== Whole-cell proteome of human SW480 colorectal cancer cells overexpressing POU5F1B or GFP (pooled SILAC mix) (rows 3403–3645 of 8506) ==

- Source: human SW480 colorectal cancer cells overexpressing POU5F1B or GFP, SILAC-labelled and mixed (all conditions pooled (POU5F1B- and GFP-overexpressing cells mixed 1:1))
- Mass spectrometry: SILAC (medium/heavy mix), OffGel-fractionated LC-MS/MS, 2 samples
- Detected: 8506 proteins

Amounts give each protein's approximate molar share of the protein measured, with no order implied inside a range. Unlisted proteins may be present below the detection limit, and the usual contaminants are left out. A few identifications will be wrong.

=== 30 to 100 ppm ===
- Proline-rich AKT1 substrate 1 (AKT1S1)
- GDP-Man:Man(3)GlcNAc(2)-PP-Dol alpha-1,2-mannosyltransferase (ALG11)
- ADP-ribosylation factor-like protein 6-interacting protein 4 (ARL6IP4)
- Aurora kinase A (AURKA)
- Biogenesis of lysosome-related organelles complex 1 subunit 2 (BLOC1S2)
- Major centromere autoantigen B (CENPB)
- Centrosomal protein of 78 kDa (CEP78)
- Cytochrome c oxidase assembly factor 1 homolog (COA1)
- Conserved oligomeric Golgi complex subunit 2 (COG2)
- COMM domain-containing protein 1 (COMMD1)
- Quinone oxidoreductase-like protein 1 (CRYZL1)
- Distal membrane-arm assembly complex protein 2 (DMAC2)
- DnaJ homolog subfamily B member 2 (DNAJB2)
- ETS-related transcription factor Elf-1 (ELF1)
- ER membrane protein complex subunit 10 (EMC10)
- Epidermal growth factor receptor kinase substrate 8-like protein 3 (EPS8L3)
- DNA excision repair protein ERCC-6-like (ERCC6L)
- F1MLW8
- F-box only protein 22 (FBXO22)
- FK506-binding protein 15 (FKBP15)
- FLYWCH family member 2 (FLYWCH2)
- N-acetylgalactosaminyltransferase 7 (GALNT7)
- Glutamate--cysteine ligase catalytic subunit (GCLC)
- Transcription initiation factor IIB (GTF2B)
- General transcription factor 3C polypeptide 2 (GTF3C2)
- Inositol polyphosphate 5-phosphatase K (INPP5K)
- Kinesin-like protein KIF22 (KIF22)
- Galectin-8 (LGALS8)
- Lipolysis-stimulated lipoprotein receptor (LSR)
- Leucine zipper protein 1 (LUZP1)
- Mucosa-associated lymphoid tissue lymphoma translocation protein 1 (MALT1)
- Mitogen-activated protein kinase 15 (MAPK15)
- Mitogen-activated protein kinase-binding protein 1 (MAPKBP1)
- Mediator of RNA polymerase II transcription subunit 10 (MED10)
- Mediator of RNA polymerase II transcription subunit 28 (MED28)
- Alpha-1,3-mannosyl-glycoprotein 2-beta-N-acetylglucosaminyltransferase (MGAT1)
- Protein ENL (MLLT1)
- N-alpha-acetyltransferase 30 (NAA30)
- NGFI-A-binding protein 2 (NAB2)
- NADH dehydrogenase [ubiquinone] 1 subunit C2 (NDUFC2)
- Nucleolar MIF4G domain-containing protein 1 (NOM1)
- 5-cytosine rRNA methyltransferase NSUN4 (NSUN4)
- Oxysterol-binding protein-related protein 11 (OSBPL11)
- Oxysterol-binding protein-related protein 8 (OSBPL8)
- Phosphoglycerate kinase 2 (PGK2)
- DNA-directed RNA polymerase, mitochondrial (POLRMT)
- Peptidyl-prolyl cis-trans isomerase-like 4 (PPIL4)
- Serine/threonine-protein phosphatase 4 regulatory subunit 1 (PPP4R1)
- Protein regulator of cytokinesis 1 (PRC1)
- PSME3-interacting protein (PSME3IP1)
- Prostaglandin F2 receptor negative regulator (PTGFRN)
- Ras-related protein Rab-3B (RAB3B)
- CAAX prenyl protease 2 (RCE1)
- Replication factor C subunit 1 (RFC1)
- Regulator of microtubule dynamics protein 3 (RMDN3)
- Rho-associated protein kinase 1 (ROCK1)
- RRP15-like protein (RRP15)
- RWD domain-containing protein 1 (RWDD1)
- Secernin-3 (SCRN3)
- Stromal cell-derived factor 2 (SDF2)
- Adapter SH3BGRL (SH3BGRL)
- SHC-transforming protein 1 (SHC1)
- Synaptotagmin-1 (SYT1)
- SUZ RNA-binding domain-containing (SZRD1)
- Transforming acidic coiled-coil-containing protein 3 (TACC3)
- Transcription initiation factor TFIID subunit 10 (TAF10)
- TBC1 domain family member 2A (TBC1D2)
- TLE family member 5 (TLE5)
- Calcium load-activated calcium channel (TMCO1)
- Tensin-3 (TNS3)
- Tetraspanin-3 (TSPAN3)
- Tetratricopeptide repeat protein 4 (TTC4)
- Golgi apparatus membrane protein TVP23 homolog C (TVP23C/TVP23B)
- Ubiquinol-cytochrome c reductase complex assembly factor 1 (UQCC1)
- WD repeat-containing protein 13 (WDR13)
- Wolframin (WFS1)
- Telomerase Cajal body protein 1 (WRAP53)
- YEATS domain-containing protein 4 (YEATS4)
- Zinc finger protein 346 (ZNF346)
- Zinc finger protein 385A (ZNF385A)
- Zinc finger protein 638 (ZNF638)

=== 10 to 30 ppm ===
- Alanine--tRNA ligase, mitochondrial (AARS2)
- Acyl-CoA-binding domain-containing protein 7 (ACBD7)
- Disintegrin and metalloproteinase domain-containing protein 10 (ADAM10)
- 2-aminoethanethiol dioxygenase (ADO)
- 1-acyl-sn-glycerol-3-phosphate acyltransferase gamma (AGPAT3)
- A-kinase anchor protein 1, mitochondrial (AKAP1)
- Anaphase-promoting complex subunit 5 (ANAPC5)
- Rho GTPase-activating protein 17 (ARHGAP17)
- Activating signal cointegrator 1 complex subunit 2 (ASCC2)
- Histone chaperone ASF1A (ASF1A)
- Set1/Ash2 histone methyltransferase complex subunit ASH2 (ASH2L)
- Autophagy-related protein 16-1 (ATG16L1)
- Autophagy protein 5 (ATG5)
- V-type proton ATPase 116 kDa subunit a 1 (ATP6V0A1)
- Breast cancer anti-estrogen resistance protein 1 (BCAR1)
- Bcl-2-like protein 13 (BCL2L13)
- Protein bicaudal D homolog 2 (BICD2)
- BLOC-1-related complex subunit 5 (BORCS5)
- Bromodomain-containing protein 4 (BRD4)
- Protein Njmu-R1 (C17orf75)
- CDK2-associated and cullin domain-containing protein 1 (CACUL1)
- Coiled-coil domain-containing protein 93 (CCDC93)
- G1/S-specific cyclin-D1 (CCND1)
- Ubiquitin-conjugating enzyme E2 R1 (CDC34)
- Pre-mRNA-processing factor 17 (CDC40)
- Centrosomal protein 43 (CEP43)
- Chromosome alignment-maintaining phosphoprotein 1 (CHAMP1)
- Charged multivesicular body protein 4c (CHMP4C)
- Claudin-7 (CLDN7)
- CCR4-NOT transcription complex subunit 2 (CNOT2)
- Cytochrome c oxidase assembly factor 7 (COA7)
- Conserved oligomeric Golgi complex subunit 1 (COG1)
- COMM domain-containing protein 5 (COMMD5)
- COMM domain-containing protein 7 (COMMD7)
- Protein CREG1 (CREG1)
- Spliceosome-associated protein CWC27 homolog (CWC27)
- DENN domain-containing protein 10 (DENND10/DENND10P1)
- Dehydrogenase/reductase SDR family member 7 (DHRS7)
- Protein diaphanous homolog 3 (DIAPH3)
- Docking protein 1 (DOK1)
- Dihydropyrimidinase-related protein 3 (DPYSL3)
- Dysbindin (DTNBP1)
- tRNA-dihydrouridine(47) synthase [NAD(P)(+)]-like (DUS3L)
- ER membrane protein complex subunit 9 (EMC9)
- EPM2A-interacting protein 1 (EPM2AIP1)
- Endoplasmic reticulum metallopeptidase 1 (ERMP1)
- Acyl-CoA (8-3)-desaturase (FADS1)
- Protein FAM234A (FAM234A)
- FAST kinase domain-containing protein 2, mitochondrial (FASTKD2)
- FAST kinase domain-containing protein 5, mitochondrial (FASTKD5)
- F-box/LRR-repeat protein 18 (FBXL18)
- Formin-binding protein 1 (FNBP1)
- FAD-dependent oxidoreductase domain-containing protein 1 (FOXRED1)
- GRB10-interacting GYF protein 2 (GIGYF2)
- Golgi apparatus protein 1 (GLG1)
- Interferon-induced 35 kDa protein (IFI35)
- Integrator complex subunit 9 (INTS9)
- Protein IWS1 homolog (IWS1)
- Kinesin-like protein KIF15 (KIF15)
- Kinesin-like protein KIF1A (KIF1A)
- Leukocyte receptor cluster member 1 (LENG1)
- Lysosomal acid lipase/cholesteryl ester hydrolase (LIPA)
- Lysophosphatidylcholine acyltransferase 1 (LPCAT1)
- Membrane-associated guanylate kinase, WW and PDZ domain-containing protein 1 (MAGI1)
- Lysosomal alpha-mannosidase (MAN2B1)
- Mediator of DNA damage checkpoint protein 1 (MDC1)
- Malonyl-CoA decarboxylase, mitochondrial (MLYCD)
- Molybdopterin synthase catalytic subunit (MOCS2)
- Myosin phosphatase Rho-interacting protein (MPRIP)
- Mitochondrial inner membrane protein Mpv17 (MPV17)
- Myelin protein zero-like protein 1 (MPZL1)
- Large ribosomal subunit protein bL28m (MRPL28)
- Large ribosomal subunit protein bL34m (MRPL34)
- Large ribosomal subunit protein mL50 (MRPL50)
- Large ribosomal subunit protein mL51 (MRPL51)
- Large ribosomal subunit protein mL52 (MRPL52)
- Methionine-R-sulfoxide reductase B2, mitochondrial (MSRB2)
- Transcription termination factor 1, mitochondrial (MTERF1)
- Mitochondrial ribosome-associated GTPase 1 (MTG1)
- Myosin-14 (MYH14)
- NADH dehydrogenase [ubiquinone] 1 alpha subcomplex subunit 11 (NDUFA11)
- Protein arginine methyltransferase NDUFAF7, mitochondrial (NDUFAF7)
- E3 ubiquitin-protein ligase NEDD4 (NEDD4)
- Kinetochore protein Nuf2 (NUF2)
- Nucleoporin NUP42 (NUP42)
- Oxysterol-binding protein-related protein 9 (OSBPL9)
- Presenilin-associated rhomboid-like protein, mitochondrial (PARL)
- Protein polybromo-1 (PBRM1)
- Propionyl-CoA carboxylase beta chain, mitochondrial (PCCB)
- Pleckstrin homology-like domain family A member 1 (PHLDA1)
- Presequence protease, mitochondrial (PITRM1)
- Serine/threonine-protein kinase N2 (PKN2)
- Putative phospholipase B-like 2 (PLBD2)
- Pleckstrin-2 (PLEK2)
- Pleckstrin homology domain-containing family A member 5 (PLEKHA5)
- Plexin-B2 (PLXNB2)
- DNA polymerase delta subunit 3 (POLD3)
- DNA polymerase epsilon subunit 3 (POLE3)
- POU domain, class 2, transcription factor 1 (POU2F1/POU2F3)
- Serine/threonine-protein phosphatase 1 regulatory subunit 10 (PPP1R10)
- Serine/threonine-protein phosphatase 2A 56 kDa regulatory subunit gamma isoform (PPP2R5C)
- Prolyl endopeptidase-like (PREPL)
- Proline and serine-rich protein 2 (PROSER2)
- N-acetyltaurine hydrolase (PTER)
- Prostaglandin reductase 2 (PTGR2)
- Queuosine 5'-phosphate N-glycosylase/hydrolase (QNG1)
- Ras-related protein Rab-6B (RAB6B)
- Ran-binding protein 10 (RANBP10)
- Ran-binding protein 3 (RANBP3)
- Ran-binding protein 9 (RANBP9)
- mRNA-capping enzyme (RNGTT)
- Retinitis pigmentosa 9 protein (RP9)
- Ribosomal protein S6 kinase beta-1 (RPS6KB1)
- Lysine-specific demethylase RSBN1L (RSBN1L)
- Runt-related transcription factor 2 (RUNX2)
- SR-related and CTD-associated factor 8 (SCAF8)
- Protein transport protein Sec24B (SEC24B)
- SH3 domain-containing kinase-binding protein 1 (SH3KBP1)
- Signal-induced proliferation-associated protein 1 (SIPA1)
- Spindle and kinetochore-associated protein 3 (SKA3)
- Superkiller complex protein 3 (SKIC3)
- Mitochondrial carnitine/acylcarnitine carrier protein (SLC25A20)
- High affinity copper uptake protein 1 (SLC31A1)
- Sodium-coupled neutral amino acid transporter 5 (SLC38A5)
- Schlafen family member 5 (SLFN5)
- Sarcolemmal membrane-associated protein (SLMAP)
- N-lysine methyltransferase SMYD2 (SMYD2)
- Sorting nexin-4 (SNX4)
- Sterol O-acyltransferase 1 (SOAT1)
- Serum response factor-binding protein 1 (SRFBP1)
- Protein SSXT (SS18)
- Serine/threonine-protein kinase 10 (STK10)
- Syntaxin-17 (STX17)
- Syntaxin-18 (STX18)
- TATA-box-binding protein (TBP/TBPL2)
- Transmembrane protein 160 (TMEM160)
- Protein disulfide-isomerase TMX3 (TMX3)
- Target of Myb1 membrane trafficking protein (TOM1)
- Trafficking protein particle complex subunit 2B (TRAPPC2B/TRAPPC2)
- E3 ubiquitin-protein ligase TRIM4 (TRIM4)
- Activating signal cointegrator 1 (TRIP4)
- tRNA (guanine(27)-N(2))-dimethyltransferase (TRMT1L)
- tRNA (uracil-5-)-methyltransferase homolog A (TRMT2A)
- tRNA 2'-phosphotransferase 1 (TRPT1)
- Tetraspanin-6 (TSPAN6)
- U5 small nuclear ribonucleoprotein TSSC4 (TSSC4)
- UDP-N-acetylhexosamine pyrophosphorylase-like protein 1 (UAP1L1)
- Ubiquitin-associated domain-containing protein 1 (UBAC1)
- Ubiquitin-protein ligase E3C (UBE3C)
- Ubiquitin-fold modifier-conjugating enzyme 1 (UFC1)
- 2-hydroxyacylsphingosine 1-beta-galactosyltransferase (UGT8)
- Ubiquitin carboxyl-terminal hydrolase 47 (USP47)
- U3 small nucleolar RNA-associated protein 6 homolog (UTP6)
- Vacuolar protein sorting-associated protein 26C (VPS26C)
- Syndetin (VPS50)
- WD repeat-containing protein 11 (WDR11)
- Protein wntless homolog (WLS)
- Xaa-Pro aminopeptidase 3 (XPNPEP3)
- Protein YIF1B (YIF1B)
- Threonylcarbamoyl-AMP synthase (YRDC)
- Zinc finger C3HC-type protein 1 (ZC3HC1)
- Outer kinetochore KNL1 complex subunit ZWINT (ZWINT)